# Protein abundance in untreated human HCT116 colorectal cancer cells (1 to 234 of 4915)

HCT116 is a human colorectal carcinoma cell line of epithelial origin. Wild-type cells were grown in SILAC medium without irradiation, lysed and digested, and the peptides were fractionated before analysis. This global proteome was measured alongside a study of ubiquitination during UV damage repair.

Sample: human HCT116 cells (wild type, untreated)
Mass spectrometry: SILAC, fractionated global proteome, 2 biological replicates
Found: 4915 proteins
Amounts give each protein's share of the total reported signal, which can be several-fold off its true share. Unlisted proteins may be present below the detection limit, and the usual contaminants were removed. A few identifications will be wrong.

Rank,Gene name,Abundance (%)
1,ACTG1,3.8
2,HSP90AB1,2.4
3,EEF1A1/EEF1A1P5,2
4,GAPDH,1.6
5,EEF2,1.4
6,HSPD1,1.4
7,ENO1,1.3
8,KRT8,1.2
9,HSPA8,1.2
10,TUBA1B,1.1
11,FASN,1.1
12,PKM,1
13,TUBB4B,0.96
14,H2BC17,0.87
15,EZR,0.79
16,YWHAZ,0.77
17,ANXA1,0.72
18,HSP90AA1,0.71
19,KRT18,0.66
20,H4C1,0.66
21,H2AC20/H2AC18,0.66
22,NPM1,0.61
23,PRDX1,0.57
24,ANXA2/ANXA2P2,0.54
25,PPIA,0.54
26,PLEC,0.51
27,HSPA1B/HSPA1A,0.49
28,TPI1,0.48
29,ACTN4,0.48
30,MYH9,0.44
31,ALDOA,0.44
32,KRT19,0.41
33,NCL,0.41
34,LDHA,0.38
35,LDHB,0.35
36,CLTC,0.35
37,HNRNPK,0.35
38,CCT5,0.34
39,TUBB,0.34
40,LMNA,0.34
41,CCT2,0.32
42,P4HB,0.32
43,ATP5F1B,0.32
44,AKAP12,0.31
45,HSPA9,0.31
46,HNRNPU,0.31
47,CCT3,0.3
48,FLNA,0.3
49,H3C15,0.29
50,HNRNPA2B1,0.29
51,HSPA5,0.29
52,TKT,0.29
53,EIF4A1,0.29
54,HNRNPA1/HNRNPA1L2,0.28
55,XRCC6,0.28
56,PFN1,0.27
57,CCT7,0.27
58,CCT6A,0.26
59,CCT8,0.26
60,HNRNPM,0.26
61,RPL4,0.26
62,PGK1,0.26
63,EEF1G,0.26
64,XRCC5,0.26
65,HSP90B1,0.25
66,STIP1,0.25
67,CFL1,0.25
68,PTMA,0.24
69,EIF5A/EIF5AL1,0.23
70,CKB,0.23
71,TCP1,0.22
72,NME2,0.22
73,CSE1L,0.22
74,CCT4,0.22
75,RPSA,0.22
76,PDIA3,0.21
77,HSPE1,0.21
78,HSPH1,0.21
79,AHNAK,0.2
80,CALR,0.2
81,RPS3,0.2
82,RPLP2,0.19
83,KPNB1,0.19
84,VCP,0.19
85,H1-4/H1-3,0.19
86,RPS4X,0.19
87,YWHAE,0.19
88,RPS12,0.19
89,LRPPRC,0.19
90,PGAM1,0.19
91,HSPA4,0.18
92,ATP5F1A,0.18
93,C1QBP,0.18
94,HSPB1,0.18
95,RPL3,0.18
96,SFN,0.18
97,FLNB,0.18
98,EIF3A,0.17
99,RPLP0/RPLP0P6,0.17
100,TRIM28,0.17
101,DDX5,0.17
102,IMPDH2,0.17
103,RACK1,0.16
104,EEF1B2,0.16
105,SOD1,0.16
106,DHX9,0.16
107,SERBP1,0.16
108,MDH2,0.16
109,RPS27A/UBB/UBC,0.15
110,HMGB1/HMGB1P1,0.15
111,RPS3A,0.15
112,PABPC1,0.15
113,EIF4G1,0.15
114,UBA1,0.15
115,ILF3,0.14
116,GPI,0.14
117,SFPQ,0.14
118,PRDX6,0.14
119,AHCY,0.14
120,EPRS1,0.14
121,EEF1D,0.14
122,HNRNPH1,0.14
123,TUBB8,0.14
124,DYNC1H1,0.14
125,TXN,0.14
126,PA2G4,0.14
127,PCNA,0.14
128,RPS2,0.14
129,RPS7,0.13
130,IPO5,0.13
131,RPL6,0.13
132,HNRNPD,0.13
133,RPLP1,0.13
134,KPNA2,0.13
135,HNRNPL,0.13
136,FABP5,0.13
137,RAN,0.13
138,GSTP1,0.13
139,RPL7A,0.13
140,RPL10A,0.13
141,DDX21,0.13
142,RPL5,0.13
143,TUFM,0.13
144,G3BP1,0.13
145,RPS5,0.12
146,RPL7,0.12
147,RPL13,0.12
148,NONO,0.12
149,ACTB,0.12
150,CLIC1,0.12
151,LGALS1,0.12
152,PCBP2,0.12
153,RPS17,0.12
154,PRKDC,0.12
155,ACLY,0.12
156,PPA1,0.12
157,PTBP1,0.12
158,HNRNPC/HNRNPCL1/HNRNPCL2,0.12
159,EIF4A3,0.11
160,PARP1,0.11
161,SYNCRIP,0.11
162,RPS8,0.11
163,SLC25A6,0.11
164,MKI67,0.11
165,PPP2R1A,0.11
166,NAP1L1,0.11
167,YWHAQ,0.11
168,PSMD2,0.11
169,FKBP4,0.11
170,DNAJA1,0.11
171,PFKP,0.11
172,GCN1,0.11
173,TOP1,0.11
174,PAICS,0.1
175,RPL12,0.1
176,LRRC59,0.1
177,PCBP1,0.1
178,RPL18,0.1
179,RUVBL1,0.1
180,DDX3X,0.1
181,RPL8,0.1
182,RPL23,0.1
183,FSCN1,0.1
184,GART,0.099
185,PLIN3,0.099
186,PHB1,0.099
187,RPS9,0.099
188,IQGAP1,0.098
189,SNRNP200,0.098
190,CPOX,0.098
191,KHSRP,0.097
192,RPL15,0.097
193,DDX39B,0.096
194,YBX1,0.096
195,EEF1A2,0.096
196,HNRNPA3,0.095
197,TMSB10,0.095
198,RPS18,0.095
199,CANX,0.095
200,ARHGDIA,0.094
201,EIF3B,0.094
202,PDIA4,0.094
203,MAP4,0.093
204,SET,0.093
205,MIF,0.092
206,SF3B2,0.092
207,MSN,0.091
208,RPS13,0.091
209,PSMC4,0.09
210,MTAP,0.09
211,TRAP1,0.089
212,GANAB,0.089
213,PRPF8,0.089
214,PARK7,0.087
215,HMGA1,0.086
216,PTGES3,0.084
217,EIF3C/EIF3CL,0.084
218,HNRNPF,0.084
219,MTHFD1,0.082
220,VDAC1,0.081
221,ANXA3,0.081
222,PSMC2,0.081
223,RANBP1,0.08
224,PHB2,0.08
225,JPT1,0.08
226,SHMT2,0.079
227,PRDX3,0.078
228,RPL10,0.078
229,SF3B1,0.078
230,TPT1,0.078
231,RPL17,0.078
232,CAP1,0.077
233,MATR3,0.077
234,NME1,0.076

The most abundant proteins are cytoskeletal actin and tubulin, chaperones (HSP90, HSC70, HSP60), translation elongation factors and glycolytic enzymes, as expected of a proliferating cell line. The simple-epithelial keratins KRT8, KRT18 and KRT19 rank high, in line with the intestinal epithelial origin of these cells.